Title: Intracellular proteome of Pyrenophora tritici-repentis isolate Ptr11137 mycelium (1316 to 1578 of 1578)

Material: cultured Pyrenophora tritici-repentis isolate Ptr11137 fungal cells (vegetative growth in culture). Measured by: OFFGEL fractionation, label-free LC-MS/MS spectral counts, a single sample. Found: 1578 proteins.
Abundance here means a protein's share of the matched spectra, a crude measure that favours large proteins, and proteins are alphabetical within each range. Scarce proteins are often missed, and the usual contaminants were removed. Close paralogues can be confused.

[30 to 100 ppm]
Pyrenophora tritici-repentis Ark1/Prk1 family protein kinase Ppk30 (1040 aa) (PTRT_00086); Pyrenophora tritici-repentis pH-response transcription factor pacC/RIM101 (592 aa) (PTRT_00091); Pyrenophora tritici-repentis phytanoyl-CoA dioxygenase family protein (330 aa) (PTRT_00111); Pyrenophora tritici-repentis catechol 1,2-dioxygenase 1 (297 aa) (PTRT_00219); Pyrenophora tritici-repentis conserved hypothetical protein (188 aa) (PTRT_00362); Pyrenophora tritici-repentis conserved hypothetical protein (462 aa) (PTRT_00366); Pyrenophora tritici-repentis methylcrotonoyl-CoA carboxylase subunit alpha, mitochondrial precursor (683 aa) (PTRT_00374); Pyrenophora tritici-repentis nuclear cap-binding protein subunit 2 (169 aa) (PTRT_00402); Pyrenophora tritici-repentis phosphorylcholine phosphatase (358 aa) (PTRT_00406); Pyrenophora tritici-repentis vacuolar ATP synthase subunit H (488 aa) (PTRT_00437); Pyrenophora tritici-repentis pre-mRNA splicing factor ATP-dependent RNA helicase PRP16 (767 aa) (PTRT_00475); Pyrenophora tritici-repentis conserved hypothetical protein (439 aa) (PTRT_00498); Pyrenophora tritici-repentis mitochondrial import inner membrane translocase subunit precursor (484 aa) (PTRT_00532); Pyrenophora tritici-repentis heat shock protein 78, mitochondrial precursor (791 aa) (PTRT_00549); Pyrenophora tritici-repentis conserved hypothetical protein (846 aa) (PTRT_00551); Pyrenophora tritici-repentis 2-dehydro-3-deoxyglucarate aldolase (283 aa) (PTRT_00576); Pyrenophora tritici-repentis ubiquitin-conjugating enzyme E2-24 kDa (247 aa) (PTRT_00630); Pyrenophora tritici-repentis bifunctional aspartokinase/homoserine dehydrogenase (529 aa) (PTRT_00636); Pyrenophora tritici-repentis serine/threonine-protein kinase bur1 (561 aa) (PTRT_00641); Pyrenophora tritici-repentis conserved hypothetical protein (563 aa) (PTRT_00701); Pyrenophora tritici-repentis conserved hypothetical protein (456 aa) (PTRT_00702); Pyrenophora tritici-repentis laccase-1 precursor (600 aa) (PTRT_00711); Pyrenophora tritici-repentis cytosolic Cu/Zn superoxide dismutase (246 aa) (PTRT_00787); Pyrenophora tritici-repentis arrestin domain conatining protein (402 aa) (PTRT_00795); Pyrenophora tritici-repentis zinc finger protein zpr1 (486 aa) (PTRT_00797).
Pyrenophora tritici-repentis short-chain specific acyl-CoA dehydrogenase, mitochondrial precursor (444 aa) (PTRT_00831); Pyrenophora tritici-repentis anthranilate phosphoribosyltransferase (410 aa) (PTRT_00864); Pyrenophora tritici-repentis conserved hypothetical protein (484 aa) (PTRT_00875); Pyrenophora tritici-repentis 2-deoxyglucose-6-phosphate phosphatase 2 (219 aa) (PTRT_00905); Pyrenophora tritici-repentis hypothetical protein (325 aa) (PTRT_01070); Pyrenophora tritici-repentis 5-proFAR isomerase (259 aa) (PTRT_01136); Pyrenophora tritici-repentis imidazoleglycerol-phosphate dehydratase (235 aa) (PTRT_01169); Pyrenophora tritici-repentis golgi transport protein Sly (666 aa) (PTRT_01408); Pyrenophora tritici-repentis conserved hypothetical protein (347 aa) (PTRT_01412); Pyrenophora tritici-repentis NADH-ubiquinone oxidoreductase 51 kDa subunit, mitochondrial precursor (501 aa) (PTRT_01556); Pyrenophora tritici-repentis acylase ACY 1 (621 aa) (PTRT_01602); Pyrenophora tritici-repentis SWI-SNF complex subunit (790 aa) (PTRT_01755); Pyrenophora tritici-repentis conserved hypothetical protein (649 aa) (PTRT_01776); Pyrenophora tritici-repentis transcription factor prr1 (587 aa) (PTRT_01827); Pyrenophora tritici-repentis AhpC/TSA family protein (181 aa) (PTRT_01828); Pyrenophora tritici-repentis conserved hypothetical protein (2320 aa) (PTRT_02030); Pyrenophora tritici-repentis conserved hypothetical protein (348 aa) (PTRT_02156); Pyrenophora tritici-repentis D-arabinitol 2-dehydrogenase (373 aa) (PTRT_02197); Pyrenophora tritici-repentis long-chain-fatty-acid-CoA ligase (424 aa) (PTRT_02239); Pyrenophora tritici-repentis hypothetical protein (323 aa) (PTRT_02244); Pyrenophora tritici-repentis carboxy-cis,cis-muconate cyclase (363 aa) (PTRT_02245); Pyrenophora tritici-repentis UDP-glucose:glycoprotein glucosyltransferase precursor (1509 aa) (PTRT_02278); Pyrenophora tritici-repentis ser/Thr protein phosphatase family protein (674 aa) (PTRT_02463); Pyrenophora tritici-repentis conserved hypothetical protein (345 aa) (PTRT_02493); Pyrenophora tritici-repentis GPI-anchor transamidase precursor (376 aa) (PTRT_02495).
Pyrenophora tritici-repentis dual specificity mitogen-activated protein kinase kinase 2 (454 aa) (PTRT_02543); Pyrenophora tritici-repentis ATP-dependent RNA helicase HAS1 (607 aa) (PTRT_02566); Pyrenophora tritici-repentis conserved hypothetical protein (841 aa) (PTRT_02573); Pyrenophora tritici-repentis aryldialkylphosphatase (339 aa) (PTRT_02576); Pyrenophora tritici-repentis hypothetical protein (121 aa) (PTRT_02693); Pyrenophora tritici-repentis 2-epi-5-epi-valiolone synthase (462 aa) (PTRT_02787); Pyrenophora tritici-repentis pre-mRNA-processing factor 39 (565 aa) (PTRT_02863); Pyrenophora tritici-repentis Rho GAP domain containing protein (1561 aa) (PTRT_02945); Pyrenophora tritici-repentis LSM domain containing protein (90 aa) (PTRT_03009); Pyrenophora tritici-repentis ATP-dependent protease La (1001 aa) (PTRT_03065); Pyrenophora tritici-repentis conserved hypothetical protein (167 aa) (PTRT_03079); Pyrenophora tritici-repentis hypothetical protein (86 aa) (PTRT_03142); Pyrenophora tritici-repentis conserved hypothetical protein (179 aa) (PTRT_03171); Pyrenophora tritici-repentis mannitol 1-phosphate dehydrogenase (431 aa) (PTRT_03195); Pyrenophora tritici-repentis conserved hypothetical protein (285 aa) (PTRT_03196); Pyrenophora tritici-repentis variant surface antigen E precursor (629 aa) (PTRT_03204); Pyrenophora tritici-repentis tubulin folding cofactor C (328 aa) (PTRT_03253); Pyrenophora tritici-repentis conserved hypothetical protein (320 aa) (PTRT_03358); Pyrenophora tritici-repentis tyrosinase (751 aa) (PTRT_03369); Pyrenophora tritici-repentis importin subunit beta-3 (1095 aa) (PTRT_03384); Pyrenophora tritici-repentis splicing factor 3b (568 aa) (PTRT_03484); Pyrenophora tritici-repentis eukaryotic translation initiation factor SUI1 family protein (649 aa) (PTRT_03501); Pyrenophora tritici-repentis tubulin-folding cofactor B (314 aa) (PTRT_03660); Pyrenophora tritici-repentis hypothetical protein (114 aa) (PTRT_03759); PTRT_03766.
Pyrenophora tritici-repentis NADP-specific glutamate dehydrogenase (449 aa) (PTRT_04082); Pyrenophora tritici-repentis GTP-binding protein rho1 precursor (194 aa) (PTRT_04099); Pyrenophora tritici-repentis retrograde transporter (201 aa) (PTRT_04139); Pyrenophora tritici-repentis translation initiation factor eIF-2B subunit beta (484 aa) (PTRT_04153); Pyrenophora tritici-repentis succinate-semialdehyde dehydrogenase (502 aa) (PTRT_04192); Pyrenophora tritici-repentis conserved hypothetical protein (107 aa) (PTRT_04289); Pyrenophora tritici-repentis conserved hypothetical protein (218 aa) (PTRT_04335); Pyrenophora tritici-repentis DNA-3-methyladenine glycosylase (440 aa) (PTRT_04397); Pyrenophora tritici-repentis cell cycle control protein cwf17 (400 aa) (PTRT_04463); Pyrenophora tritici-repentis fatty acid-binding protein (128 aa) (PTRT_04544); Pyrenophora tritici-repentis conserved hypothetical protein (1384 aa) (PTRT_04571); Pyrenophora tritici-repentis DNA-directed RNA polymerase II subunit RPB1 (1743 aa) (PTRT_04620); Pyrenophora tritici-repentis mandelate racemase/muconate lactonizing enzyme family protein (431 aa) (PTRT_04630); Pyrenophora tritici-repentis conserved hypothetical protein (357 aa) (PTRT_04639); Pyrenophora tritici-repentis betaine aldehyde dehydrogenase 1 (480 aa) (PTRT_04655); Pyrenophora tritici-repentis serine/threonine-protein kinase KIN4 (1096 aa) (PTRT_04666); Pyrenophora tritici-repentis nuclear elongation and deformation protein 1 (752 aa) (PTRT_04703); Pyrenophora tritici-repentis oxidoreductase domain containing protein (256 aa) (PTRT_04710); Pyrenophora tritici-repentis sorbitol dehydrogenase (370 aa) (PTRT_04786); Pyrenophora tritici-repentis conserved hypothetical protein (284 aa) (PTRT_04967); Pyrenophora tritici-repentis cullin-2 (770 aa) (PTRT_05231); Pyrenophora tritici-repentis conserved hypothetical protein (137 aa) (PTRT_05319); Pyrenophora tritici-repentis N-carbamoyl-L-amino acid hydrolase (504 aa) (PTRT_05362); Pyrenophora tritici-repentis expression library immunization antigen 1 (219 aa) (PTRT_05379); Pyrenophora tritici-repentis glutamine synthetase (488 aa) (PTRT_05410).
Pyrenophora tritici-repentis E3 ubiquitin-protein ligase HUWE1 (3931 aa) (PTRT_05433); Pyrenophora tritici-repentis H/ACA ribonucleoprotein complex subunit 2 (224 aa) (PTRT_05512); Pyrenophora tritici-repentis conserved hypothetical protein (257 aa) (PTRT_05585); Pyrenophora tritici-repentis conserved hypothetical protein (1036 aa) (PTRT_05626); Pyrenophora tritici-repentis meiotically up-regulated gene 190 protein (1219 aa) (PTRT_05722); Pyrenophora tritici-repentis Rho-GTPase-activating protein 5 (1016 aa) (PTRT_05747); Pyrenophora tritici-repentis U1 small nuclear ribonucleoprotein 70 kDa protein (409 aa) (PTRT_05753); Pyrenophora tritici-repentis ribose-phosphate pyrophosphokinase 4 (322 aa) (PTRT_05818); Pyrenophora tritici-repentis conserved hypothetical protein (595 aa) (PTRT_05821); Pyrenophora tritici-repentis elongation factor Tu (444 aa) (PTRT_05863); Pyrenophora tritici-repentis glycine cleavage system H protein, mitochondrial precursor (173 aa) (PTRT_05942); Pyrenophora tritici-repentis anthranilate synthase component 1 (358 aa) (PTRT_06029); Pyrenophora tritici-repentis xanthine dehydrogenase/oxidase (1361 aa) (PTRT_06036); Pyrenophora tritici-repentis predicted protein (94 aa) (PTRT_06125); Pyrenophora tritici-repentis TPR repeat-containing protein (871 aa) (PTRT_06159); Pyrenophora tritici-repentis acyl-protein thioesterase 1 (239 aa) (PTRT_06177); Pyrenophora tritici-repentis conserved hypothetical protein (246 aa) (PTRT_06290); Pyrenophora tritici-repentis extracellular developmental signal biosynthesis protein FluG (925 aa) (PTRT_06314); Pyrenophora tritici-repentis acetylcholinesterase precursor (579 aa) (PTRT_06324); Pyrenophora tritici-repentis conserved hypothetical protein (1443 aa) (PTRT_06445); Pyrenophora tritici-repentis conserved hypothetical protein (224 aa) (PTRT_06448); Pyrenophora tritici-repentis conserved hypothetical protein (329 aa) (PTRT_06455); Pyrenophora tritici-repentis GPI transamidase component GPI16 precursor (603 aa) (PTRT_06609); Pyrenophora tritici-repentis class E vacuolar protein-sorting machinery protein hse1 (634 aa) (PTRT_06619); Pyrenophora tritici-repentis conserved hypothetical protein (439 aa) (PTRT_06684).
Pyrenophora tritici-repentis lactoylglutathione lyase (322 aa) (PTRT_06706); Pyrenophora tritici-repentis conserved hypothetical protein (614 aa) (PTRT_06746); Pyrenophora tritici-repentis conserved hypothetical protein (602 aa) (PTRT_06778); Pyrenophora tritici-repentis 4-nitrophenylphosphatase (305 aa) (PTRT_06909); Pyrenophora tritici-repentis conserved hypothetical protein (816 aa) (PTRT_06991); Pyrenophora tritici-repentis conserved hypothetical protein (130 aa) (PTRT_07044); Pyrenophora tritici-repentis short-chain specific acyl-CoA dehydrogenase, mitochondrial precursor (554 aa) (PTRT_07045); Pyrenophora tritici-repentis COP9 signalosome subunit 1 (473 aa) (PTRT_07081); Pyrenophora tritici-repentis methyltransferase UbiE (275 aa) (PTRT_07090); Pyrenophora tritici-repentis galactoside O-acetyltransferase (233 aa) (PTRT_07108); Pyrenophora tritici-repentis 40S ribosomal protein S9 (194 aa) (PTRT_07111); Pyrenophora tritici-repentis conserved hypothetical protein (323 aa) (PTRT_07161); Pyrenophora tritici-repentis fumarylacetoacetate hydrolase family protein (248 aa) (PTRT_07284); Pyrenophora tritici-repentis threonine dehydratase catabolic (575 aa) (PTRT_07287); Pyrenophora tritici-repentis cation-transporting ATPase pacL (1079 aa) (PTRT_07290); Pyrenophora tritici-repentis dolichyl-phosphate-mannose-protein mannosyltransferase 1 (976 aa) (PTRT_07309); Pyrenophora tritici-repentis hypothetical protein (318 aa) (PTRT_07322); Pyrenophora tritici-repentis exosome complex exonuclease RRP40 (240 aa) (PTRT_07354); Pyrenophora tritici-repentis cell division control protein 42 precursor (202 aa) (PTRT_07374); Pyrenophora tritici-repentis phosphatidylinositol-4-phosphate 5-kinase fab1 (PtdIns(4)P-5-kinase) (2579 aa) (PTRT_07414); Pyrenophora tritici-repentis syntaxin (317 aa) (PTRT_07434); Pyrenophora tritici-repentis WD domain containing protein (735 aa) (PTRT_07471); Pyrenophora tritici-repentis 5-azacytidine resistance protein azr1 (441 aa) (PTRT_07534); Pyrenophora tritici-repentis U4/U6 small nuclear ribonucleoprotein Prp4 (516 aa) (PTRT_07535); Pyrenophora tritici-repentis FAS1 domain-containing protein (207 aa) (PTRT_07562).
Pyrenophora tritici-repentis transcription elongation factor S-II (307 aa) (PTRT_07591); Pyrenophora tritici-repentis ATP synthase gamma chain, mitochondrial precursor (303 aa) (PTRT_07612); Pyrenophora tritici-repentis casein kinase II subunit alpha (343 aa) (PTRT_07616); Pyrenophora tritici-repentis hydantoinase (980 aa) (PTRT_07739); Pyrenophora tritici-repentis ARP2/3 actin-organizing complex subunit Arc34 (319 aa) (PTRT_07775); Pyrenophora tritici-repentis uroporphyrinogen decarboxylase (366 aa) (PTRT_07804); Pyrenophora tritici-repentis carboxymethylenebutenolidase (434 aa) (PTRT_07807); Pyrenophora tritici-repentis conserved hypothetical protein (198 aa) (PTRT_07871); Pyrenophora tritici-repentis conserved hypothetical protein (57 aa) (PTRT_07874); Pyrenophora tritici-repentis NADP-dependent leukotriene B4 12-hydroxydehydrogenase (348 aa) (PTRT_07899); Pyrenophora tritici-repentis C-3 sterol dehydrogenase/C-4 decarboxylase family protein (372 aa) (PTRT_07926); Pyrenophora tritici-repentis hypothetical protein (85 aa) (PTRT_07949); Pyrenophora tritici-repentis elongation factor 2 (996 aa) (PTRT_07959); Pyrenophora tritici-repentis NEDD8-activating enzyme E1 catalytic subunit (439 aa) (PTRT_07963); Pyrenophora tritici-repentis splicing factor 3B subunit 1 (1198 aa) (PTRT_07986); Pyrenophora tritici-repentis conserved hypothetical protein (471 aa) (PTRT_08006); Pyrenophora tritici-repentis bud site selection protein 16 (346 aa) (PTRT_08064); Pyrenophora tritici-repentis L-lactate dehydrogenase (510 aa) (PTRT_08149); Pyrenophora tritici-repentis hypothetical protein (157 aa) (PTRT_08159); Pyrenophora tritici-repentis autophagy related lipase Atg15 (612 aa) (PTRT_08218); Pyrenophora tritici-repentis conserved hypothetical protein (163 aa) (PTRT_08325); Pyrenophora tritici-repentis mitochondrial genome maintenance protein MGM101 (310 aa) (PTRT_08344); Pyrenophora tritici-repentis C2H2 zinc finger protein (861 aa) (PTRT_08380); Pyrenophora tritici-repentis inositol monophosphatase 1 (Inositol-1(or 4)-monophosphatase 1) (312 aa) (PTRT_08422); Pyrenophora tritici-repentis WD repeat containing protein 36 (1051 aa) (PTRT_08445).
Pyrenophora tritici-repentis IMP-specific 5'-nucleotidase 1 (419 aa) (PTRT_08483); Pyrenophora tritici-repentis choline dehydrogenase (647 aa) (PTRT_08512); Pyrenophora tritici-repentis hypothetical protein (1119 aa) (PTRT_08597); Pyrenophora tritici-repentis short chain dehydrogenase/reductase (282 aa) (PTRT_08635); Pyrenophora tritici-repentis serine/threonine-protein kinase SRPK2 (625 aa) (PTRT_08646); Pyrenophora tritici-repentis leucine zipper protein 1 (1156 aa) (PTRT_08647); Pyrenophora tritici-repentis pre-mRNA-splicing ATP-dependent RNA helicase PRP28 (691 aa) (PTRT_08713); Pyrenophora tritici-repentis hypothetical protein (1007 aa) (PTRT_08738); Pyrenophora tritici-repentis conserved hypothetical protein (335 aa) (PTRT_08758); Pyrenophora tritici-repentis serine/threonine-protein kinase crk1 (373 aa) (PTRT_08793); Pyrenophora tritici-repentis 3' exoribonuclease family protein (328 aa) (PTRT_08836); Pyrenophora tritici-repentis hypothetical protein (548 aa) (PTRT_08931); Pyrenophora tritici-repentis alpha-glucosidase (579 aa) (PTRT_08940); Pyrenophora tritici-repentis uridine-cytidine kinase 2 (447 aa) (PTRT_08949); Pyrenophora tritici-repentis DNA damage-binding protein 1 (1116 aa) (PTRT_08974); Pyrenophora tritici-repentis vacuolar ATP synthase subunit D (255 aa) (PTRT_08982); Pyrenophora tritici-repentis L-lactate dehydrogenase (501 aa) (PTRT_08985); Pyrenophora tritici-repentis leupeptin-inactivating enzyme 1 precursor (515 aa) (PTRT_09020); Pyrenophora tritici-repentis DNA-directed RNA polymerases I (147 aa) (PTRT_09058); Pyrenophora tritici-repentis conserved hypothetical protein (278 aa) (PTRT_09106); Pyrenophora tritici-repentis isopentenyl-diphosphate Delta-isomerase 1 (307 aa) (PTRT_09176); Pyrenophora tritici-repentis translation initiation factor eIF-2B subunit alpha (374 aa) (PTRT_09185); Pyrenophora tritici-repentis conserved hypothetical protein (420 aa) (PTRT_09283); Pyrenophora tritici-repentis isochorismatase family protein (319 aa) (PTRT_09285); Pyrenophora tritici-repentis dihydroxy-acid dehydratase (602 aa) (PTRT_09402).
Pyrenophora tritici-repentis pyruvate carboxylase subunit A (1221 aa) (PTRT_09405); Pyrenophora tritici-repentis predicted protein (222 aa) (PTRT_09425); Pyrenophora tritici-repentis DNA replication licensing factor mcm5 (725 aa) (PTRT_09509); Pyrenophora tritici-repentis D-lactate dehydrogenase 2, mitochondrial precursor (560 aa) (PTRT_09522); Pyrenophora tritici-repentis ATP-dependent RNA helicase fal1 (400 aa) (PTRT_09541); Pyrenophora tritici-repentis ubiquitin carboxyl-terminal hydrolase 19 (1850 aa) (PTRT_09611); Pyrenophora tritici-repentis plasma membrane calcium-transporting ATPase 4 (1255 aa) (PTRT_09642); Pyrenophora tritici-repentis elongator protein 2 (819 aa) (PTRT_09730); Pyrenophora tritici-repentis conserved hypothetical protein (304 aa) (PTRT_09751); Pyrenophora tritici-repentis coatomer subunit epsilon (298 aa) (PTRT_09834); Pyrenophora tritici-repentis AdoMet-dependent rRNA methyltransferase spb-1 (836 aa) (PTRT_09852); Pyrenophora tritici-repentis hypothetical protein (324 aa) (PTRT_09912); Pyrenophora tritici-repentis hypothetical protein (42 aa) (PTRT_09919); Pyrenophora tritici-repentis uracil-5-carboxylate decarboxylase (363 aa) (PTRT_09953); Pyrenophora tritici-repentis conserved hypothetical protein (247 aa) (PTRT_09954); Pyrenophora tritici-repentis glycosyl transferase family protein (316 aa) (PTRT_09997); Pyrenophora tritici-repentis conserved hypothetical protein (743 aa) (PTRT_10025); Pyrenophora tritici-repentis small nuclear ribonucleoprotein Sm D2 (118 aa) (PTRT_10060); Pyrenophora tritici-repentis conserved hypothetical protein (105 aa) (PTRT_10211); Pyrenophora tritici-repentis predicted protein (637 aa) (PTRT_10215); Pyrenophora tritici-repentis conserved hypothetical protein (315 aa) (PTRT_10239); Pyrenophora tritici-repentis conserved hypothetical protein (733 aa) (PTRT_10328); Pyrenophora tritici-repentis importin subunit beta-1 (873 aa) (PTRT_10354); Pyrenophora tritici-repentis cytochrome P450 3A10 (1201 aa) (PTRT_10396); Pyrenophora tritici-repentis ubiquitin carboxyl-terminal hydrolase isozyme L4 (243 aa) (PTRT_10399).
Pyrenophora tritici-repentis conidiation-specific protein 10 (76 aa) (PTRT_10463); Pyrenophora tritici-repentis polymyxin B resistance protein kinase (676 aa) (PTRT_10499); Pyrenophora tritici-repentis short chain dehydrogenase (285 aa) (PTRT_10543); Pyrenophora tritici-repentis ubiquitin carboxyl-terminal hydrolase 2 (312 aa) (PTRT_10551); Pyrenophora tritici-repentis sedoheptulose-1,7-bisphosphatase (326 aa) (PTRT_10562); Pyrenophora tritici-repentis conserved hypothetical protein (554 aa) (PTRT_10570); Pyrenophora tritici-repentis dipeptidyl-peptidase V precursor (672 aa) (PTRT_10607); Pyrenophora tritici-repentis metacaspase (343 aa) (PTRT_10624); Pyrenophora tritici-repentis cell wall glucanase (Utr2) (450 aa) (PTRT_10682); Pyrenophora tritici-repentis RNA-binding protein 8A (154 aa) (PTRT_10763); Pyrenophora tritici-repentis conserved hypothetical protein (653 aa) (PTRT_10778); Pyrenophora tritici-repentis calmodulin (114 aa) (PTRT_10800); Pyrenophora tritici-repentis vesicular integral-membrane protein VIP36 precursor (325 aa) (PTRT_10808); Pyrenophora tritici-repentis 5'-3' exoribonuclease 2 (1392 aa) (PTRT_10866); Pyrenophora tritici-repentis serine/threonine protein phosphatase 2A (644 aa) (PTRT_10893); Pyrenophora tritici-repentis peptidase S41 family protein (782 aa) (PTRT_10953); Pyrenophora tritici-repentis conserved hypothetical protein (294 aa) (PTRT_10967); Pyrenophora tritici-repentis UBA/TS-N domain containing protein (875 aa) (PTRT_10969); Pyrenophora tritici-repentis TFIIH basal transcription factor complex helicase XPB subunit (804 aa) (PTRT_11026); Pyrenophora tritici-repentis conserved hypothetical protein (567 aa) (PTRT_11059); Pyrenophora tritici-repentis conserved hypothetical protein (181 aa) (PTRT_11098); Pyrenophora tritici-repentis conserved hypothetical protein (117 aa) (PTRT_11105); Pyrenophora tritici-repentis vacuolar ATP synthase subunit F (156 aa) (PTRT_11125); Pyrenophora tritici-repentis Xaa-Pro dipeptidase (464 aa) (PTRT_11262); Pyrenophora tritici-repentis Rho guanyl nucleotide exchange factor (1616 aa) (PTRT_11356).
Pyrenophora tritici-repentis tRNA ligase (833 aa) (PTRT_11385); Pyrenophora tritici-repentis NADPH dehydrogenase (400 aa) (PTRT_11393); Pyrenophora tritici-repentis conserved hypothetical protein (403 aa) (PTRT_11418); Pyrenophora tritici-repentis beta-hexosaminidase beta chain precursor (536 aa) (PTRT_11481); Pyrenophora tritici-repentis endo-beta-1,3-glucanase (647 aa) (PTRT_11494); Pyrenophora tritici-repentis predicted protein (1507 aa) (PTRT_11499); Pyrenophora tritici-repentis peroxisomal targeting signal 2 receptor (355 aa) (PTRT_11547); Pyrenophora tritici-repentis histone H3 (137 aa) (PTRT_11558); Pyrenophora tritici-repentis diaminopropionate ammonia-lyase (224 aa) (PTRT_11562); Pyrenophora tritici-repentis choline dehydrogenase (586 aa) (PTRT_11606); Pyrenophora tritici-repentis iron sulfur cluster assembly protein 1, mitochondrial precursor (136 aa) (PTRT_11685); Pyrenophora tritici-repentis NADH dehydrogenase flavoprotein 2, mitochondrial precursor (285 aa) (PTRT_11695); Pyrenophora tritici-repentis peroxiredoxin-6 (257 aa) (PTRT_11711).